## PRPF6 PRP6 homolog, Canis lupus [A0A5F4CMC6]

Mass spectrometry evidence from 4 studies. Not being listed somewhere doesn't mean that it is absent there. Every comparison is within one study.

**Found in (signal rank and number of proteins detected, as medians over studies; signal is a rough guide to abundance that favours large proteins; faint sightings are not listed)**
- SI-6 cells (Canis lupus familiaris with Influenza A virus) — #900 of 1300 (1 study)
- MDCK cells (Canis lupus familiaris with Influenza A virus) — #930 of 1300 (1 study)
- endothelial colony-forming cells — #2200 of 7200 (1 study)

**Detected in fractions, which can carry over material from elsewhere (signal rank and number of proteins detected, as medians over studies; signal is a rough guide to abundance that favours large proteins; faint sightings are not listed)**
- distal colon, mucus — #1100 of 3600 (1 study)

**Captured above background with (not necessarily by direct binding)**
- claudin 14 pull-down vs GFP alone, in anti-GFP pull-downs from MDCK-C7 cells expressing tagged human claudins or GFP: 2.1x (n=4)